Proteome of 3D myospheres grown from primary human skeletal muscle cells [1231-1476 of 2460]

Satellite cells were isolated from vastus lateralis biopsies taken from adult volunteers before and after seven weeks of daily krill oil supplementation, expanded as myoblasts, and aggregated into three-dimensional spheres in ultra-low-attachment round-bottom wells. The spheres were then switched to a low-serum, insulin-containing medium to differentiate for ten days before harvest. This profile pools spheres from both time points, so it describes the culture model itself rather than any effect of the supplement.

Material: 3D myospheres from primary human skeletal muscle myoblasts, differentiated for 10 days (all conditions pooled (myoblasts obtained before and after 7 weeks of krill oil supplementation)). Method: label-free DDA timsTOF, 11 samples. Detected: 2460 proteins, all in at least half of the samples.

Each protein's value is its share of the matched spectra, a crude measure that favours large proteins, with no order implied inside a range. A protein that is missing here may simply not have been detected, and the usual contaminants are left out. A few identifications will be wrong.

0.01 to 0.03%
ATP-binding cassette sub-family F member 1 (ABCF1)
Apoptotic chromatin condensation inducer in the nucleus (ACIN1)
Peroxisomal acyl-coenzyme A oxidase 1 (ACOX1)
Medium-chain acyl-CoA ligase ACSF2, mitochondrial (ACSF2)
Double-stranded RNA-specific adenosine deaminase (ADAR)
Proteasomal ubiquitin receptor ADRM1 (ADRM1)
Activator of 90 kDa heat shock protein ATPase homolog 1 (AHSA1)
Ferroptosis suppressor protein 1 (AIFM2)
Aminoacyl tRNA synthase complex-interacting multifunctional protein 2 (AIMP2)
Dolichyl-phosphate beta-glucosyltransferase (ALG5)
Anoctamin-10 (ANO10)
Apoptosis inhibitor 5 (API5)
DNA dC->dU-editing enzyme APOBEC-3C (APOBEC3C)
MICOS complex subunit MIC26 (APOO)
MICOS complex subunit MIC27 (APOOL)
Arfaptin-1 (ARFIP1)
Armadillo repeat-containing protein 10 (ARMC10)
Armadillo repeat-containing X-linked protein 3 (ARMCX3)
Acid ceramidase (ASAH1)
ATP synthase F(1) complex subunit delta, mitochondrial (ATP5F1D)
Renin receptor (ATP6AP2)
V-type proton ATPase subunit C 1 (ATP6V1C1)
Bcl-2-like protein 13 (BCL2L13)
Dehydrogenase/reductase SDR family member 6 (BDH2)
BET1 homolog (BET1)
3'(2'),5'-bisphosphate nucleotidase 1 (BPNT1)
Complement C1s subcomponent (C1S)
Histone-arginine methyltransferase CARM1 (CARM1)
Cysteine--tRNA ligase, cytoplasmic (CARS1)
Carbonyl reductase [NADPH] 3 (CBR3)
Cell division control protein 42 homolog (CDC42)
CUGBP Elav-like family member 1 (CELF1)
Chitinase-3-like protein 1 (CHI3L1)
Chitinase domain-containing protein 1 (CHID1)
Lipid scramblase CLPTM1L (CLPTM1L)
ATP-dependent clpX-like chaperone, mitochondrial (CLPX)
Contactin-associated protein 1 (CNTNAP1)
Cytochrome c oxidase assembly factor 6 homolog (COA6)
Collagen alpha-1(XII) chain (COL12A1)
Collagen alpha-1(XVIII) chain (COL18A1)
COP9 signalosome complex subunit 6 (COPS6)
Copine-1 (CPNE1)
Cytoglobin (CYGB)
Disabled homolog 2 (DAB2)
D-dopachrome decarboxylase (DDT)
ATP-dependent RNA helicase DDX18 (DDX18)
Probable ATP-dependent RNA helicase DDX46 (DDX46)
Protein DEK (DEK)
Deoxyribose-phosphate aldolase (DERA)
D-glutamate cyclase, mitochondrial (DGLUCY)
Dehydrogenase/reductase SDR family member 4 (DHRS4)
DnaJ homolog subfamily B member 4 (DNAJB4)
Dolichol-phosphate mannosyltransferase subunit 1 (DPM1)
Cytoplasmic dynein 1 light intermediate chain 2 (DYNC1LI2)
Eukaryotic translation initiation factor 3 subunit K (EIF3K)
ER membrane protein complex subunit 2 (EMC2)
Eukaryotic peptide chain release factor subunit 1 (ETF1)
Fumarylacetoacetase (FAH)
Oxaloacetate tautomerase FAHD2A, mitochondrial (FAHD2A)
Protein FAM3C (FAM3C)
Peptidyl-prolyl cis-trans isomerase FKBP2 (FKBP2)
Peptidyl-prolyl cis-trans isomerase FKBP3 (FKBP3)
Peptidyl-prolyl cis-trans isomerase FKBP7 (FKBP7)
Peptidyl-prolyl cis-trans isomerase FKBP8 (FKBP8)
RNA-binding protein FXR1 (FXR1)
Glutaryl-CoA dehydrogenase, mitochondrial (GCDH)
Glycine cleavage system H protein, mitochondrial (GCSH)
Growth hormone-inducible transmembrane protein (GHITM)
Golgi-associated plant pathogenesis-related protein 1 (GLIPR2)
Glutaredoxin-3 (GLRX3)
Glia maturation factor beta (GMFB)
Guanine nucleotide-binding protein G(i) subunit alpha-3 (GNAI3)
Guanine nucleotide-binding protein G(I)/G(S)/G(O) subunit gamma-12 (GNG12)
Guanine nucleotide-binding protein-like 3 (GNL3)
Golgin subfamily B member 1 (GOLGB1)
Golgi integral membrane protein 4 (GOLIM4)
Glycerol-3-phosphate dehydrogenase 1-like protein (GPD1L)
Glycogenin-1 (GYG1)
Hepatoma-derived growth factor (HDGF)
High mobility group protein HMGI-C (HMGA2)
Heme oxygenase 2 (HMOX2)
GTPase HRas (HRAS)
Protein HTATIP2 (HTATIP2)
Insulin-like growth factor 2 mRNA-binding protein 1 (IGF2BP1)
BTB/POZ domain-containing protein KCTD12 (KCTD12)
3-ketodihydrosphingosine reductase (KDSR)
Importin subunit alpha-7 (KPNA6)
Kynurenine--oxoglutarate transaminase 3 (KYAT3)
Lysosome-associated membrane glycoprotein 2 (LAMP2)
Glutathione S-transferase LANCL1 (LANCL1)
Ribosomal biogenesis protein LAS1L (LAS1L)
LIM and SH3 domain protein 1 (LASP1)
Transforming growth factor beta activator LRRC32 (LRRC32)
Putative RNA-binding protein Luc7-like 2 (LUC7L2)
ADP-ribose glycohydrolase MACROD1 (MACROD1)
Protein MAK16 homolog (MAK16)
Epididymis-specific alpha-mannosidase (MAN2B2)
Microtubule-associated protein 1A (MAP1A)
Microtubule-associated protein 1S (MAP1S)
Mitogen-activated protein kinase kinase kinase kinase 4 (MAP4K4)
Membrane-bound acylglycerophosphatidylinositol O-acyltransferase MBOAT7 (MBOAT7)
Malignant T-cell-amplified sequence 1 (MCTS1)
Alpha-1,3-mannosyl-glycoprotein 2-beta-N-acetylglucosaminyltransferase (MGAT1)
Mannose-P-dolichol utilization defect 1 protein (MPDU1)
3-mercaptopyruvate sulfurtransferase (MPST)
Large ribosomal subunit protein uL22m (MRPL22)
Large ribosomal subunit protein uL3m (MRPL3)
Large ribosomal subunit protein mL49 (MRPL49)
Small ribosomal subunit protein mS23 (MRPS23)
Small ribosomal subunit protein mS27 (MRPS27)
Small ribosomal subunit protein mS31 (MRPS31)
Cytochrome c oxidase subunit 2 (MT-CO2)
Metallothionein-2 (MT2A)
S-methyl-5'-thioadenosine phosphorylase (MTAP)
RNA cytidine acetyltransferase (NAT10)
NBAS subunit of NRZ tethering complex (NBAS)
Nck-associated protein 1 (NCKAP1)
Protein NDRG1 (NDRG1)
NADH dehydrogenase [ubiquinone] 1 alpha subcomplex subunit 6 (NDUFA6)
Nuclear factor NF-kappa-B p100 subunit (NFKB2)
H/ACA ribonucleoprotein complex subunit 2 (NHP2)
Neurolysin, mitochondrial (NLN)
Nucleolar complex protein 3 homolog (NOC3L)
28S rRNA (cytosine(4447)-C(5))-methyltransferase (NOP2)
ADP-sugar pyrophosphatase (NUDT5)
Nuclear pore complex protein Nup88 (NUP88)
Polyadenylate-binding protein 4 (PABPC4)
Polyadenylate-binding protein 2 (PABPN1)
Platelet-activating factor acetylhydrolase IB subunit alpha2 (PAFAH1B2)
Serine/threonine-protein kinase PAK 2 (PAK2)
Protein RRP5 homolog (PDCD11)
Programmed cell death protein 4 (PDCD4)
Programmed cell death protein 5 (PDCD5)
2',5'-phosphodiesterase 12 (PDE12)
Pyruvate dehydrogenase protein X component, mitochondrial (PDHX)
PDZ and LIM domain protein 7 (PDLIM7)
Peroxisomal membrane protein 11B (PEX11B)
PHD finger-like domain-containing protein 5A (PHF5A)
Phosphatidylinositol-binding clathrin assembly protein (PICALM)
Phospholipase A-2-activating protein (PLAA)
1-phosphatidylinositol 4,5-bisphosphate phosphodiesterase delta-1 (PLCD1)
Phospholipid phosphatase 3 (PLPP3)
Phospholipid transfer protein (PLTP)
Purine nucleoside phosphorylase (PNP)
GDP-fucose protein O-fucosyltransferase 1 (POFUT1)
Serine/threonine-protein phosphatase 5 (PPP5C)
Palmitoyl-protein thioesterase 1 (PPT1)
PRA1 family protein 2 (PRAF2)
Protein kinase C alpha type (PRKCA)
Pre-mRNA-processing factor 6 (PRPF6)
Proteasome activator complex subunit 3 (PSME3)
Paraspeckle component 1 (PSPC1)
Prostaglandin E synthase 3 (PTGES3)
Prostacyclin synthase (PTGIS)
Prostaglandin G/H synthase 1 (PTGS1)
Prothymosin alpha (PTMA)
Pumilio homolog 3 (PUM3)
Transcriptional activator protein Pur-alpha (PURA)
Glycogen phosphorylase, liver form (PYGL)
Dihydropteridine reductase (QDPR)
Ras-related protein Rab-22A (RAB22A)
Ras-related protein Rab-34 (RAB34)
Ras-related protein Rab-5B (RAB5B)
Ras-related protein Rab-9A (RAB9A)
RNA-binding protein Raly (RALY)
Histone-binding protein RBBP4 (RBBP4)
RNA-binding protein 39 (RBM39)
Reticulocalbin-2 (RCN2)
Retinol dehydrogenase 11 (RDH11)
Protein RER1 (RER1)
Raftlin (RFTN1)
Mitochondrial Rho GTPase 2 (RHOT2)
RNA-binding protein RO60 (RO60)
Replication protein A 70 kDa DNA-binding subunit (RPA1)
Ribosome production factor 2 homolog (RPF2)
Large ribosomal subunit protein uL5 (RPL11)
Large ribosomal subunit protein eL15 (RPL15)
Large ribosomal subunit protein uL14 (RPL23)
Small ribosomal subunit protein eS10 (RPS10)
Small ribosomal subunit protein uS10 (RPS20)
Small ribosomal subunit protein uS12 (RPS23)
Small ribosomal subunit protein eS25 (RPS25)
Small ribosomal subunit protein eS26 (RPS26)
Ras suppressor protein 1 (RSU1)
RUN and FYVE domain-containing protein 1 (RUFY1)
Protein S100-A16 (S100A16)
Protein S100-A4 (S100A4)
Phosphatidylinositol-3-phosphatase SAC1 (SACM1L)
Secretory carrier-associated membrane protein 1 (SCAMP1)
Secretory carrier-associated membrane protein 3 (SCAMP3)
Retinoid-inducible serine carboxypeptidase (SCPEP1)
Stromal cell-derived factor 2-like protein 1 (SDF2L1)
Nucleoporin SEH1 (SEH1L)
Septin-10 (SEPTIN10)
Splicing factor 3A subunit 1 (SF3A1)
N-sulphoglucosamine sulphohydrolase (SGSH)
Sialate O-acetylesterase (SIAE)
Solute carrier family 12 member 9 (SLC12A9)
Amino acid transporter heavy chain SLC3A2 (SLC3A2)
Schlafen family member 5 (SLFN5)
SRA stem-loop-interacting RNA-binding protein, mitochondrial (SLIRP)
Sushi, nidogen and EGF-like domain-containing protein 1 (SNED1)
Sorting nexin-2 (SNX2)
Signal peptidase complex subunit 2 (SPCS2)
Protein spinster homolog 1 (SPNS1)
Signal recognition particle 14 kDa protein (SRP14)
Signal recognition particle subunit SRP54 (SRP54)
Serine/arginine-rich splicing factor 9 (SRSF9)
FACT complex subunit SSRP1 (SSRP1)
Metalloreductase STEAP3 (STEAP3)
Serine-threonine kinase receptor-associated protein (STRAP)
Dolichyl-diphosphooligosaccharide--protein glycosyltransferase subunit STT3A (STT3A)
Dolichyl-diphosphooligosaccharide--protein glycosyltransferase subunit STT3B (STT3B)
Syntaxin-12 (STX12)
Syntaxin-8 (STX8)
Syntaxin-binding protein 3 (STXBP3)
Activated RNA polymerase II transcriptional coactivator p15 (SUB1)
Succinate--CoA ligase [ADP-forming] subunit beta, mitochondrial (SUCLA2)
SUN domain-containing protein 1 (SUN1)
TATA-binding protein-associated factor 2N (TAF15)
Tubulin-specific chaperone D (TBCD)
Transducin beta-like protein 2 (TBL2)
Tissue factor pathway inhibitor 2 (TFPI2)
Thy-1 membrane glycoprotein (THY1)
Mitochondrial import inner membrane translocase subunit TIM50 (TIMM50)
Mitochondrial import inner membrane translocase subunit Tim8 B (TIMM8B)
Transmembrane 9 superfamily member 3 (TM9SF3)
Transmembrane protein 14C (TMEM14C)
Putative divalent cation/proton antiporter TMEM165 (TMEM165)
Tropomodulin-3 (TMOD3)
Thymosin beta-10 (TMSB10)
Thioredoxin-related transmembrane protein 1 (TMX1)
Tumor necrosis factor alpha-induced protein 2 (TNFAIP2)
Torsin-1A (TOR1A)
TP53-binding protein 1 (TP53BP1)
Tropomyosin alpha-3 chain (TPM3)
Transformer-2 protein homolog alpha (TRA2A)
Transformer-2 protein homolog beta (TRA2B)
Thiosulfate sulfurtransferase (TST)
Ubiquitin-like modifier-activating enzyme 6 (UBA6)
NEDD8-conjugating enzyme Ubc12 (UBE2M)
Vacuolar protein sorting-associated protein 41 homolog (VPS41)
WASH complex subunit 4 (WASHC4)
Xaa-Pro aminopeptidase 2 (XPNPEP2)
Y-box-binding protein 3 (YBX3)
Protein YIF1A (YIF1A)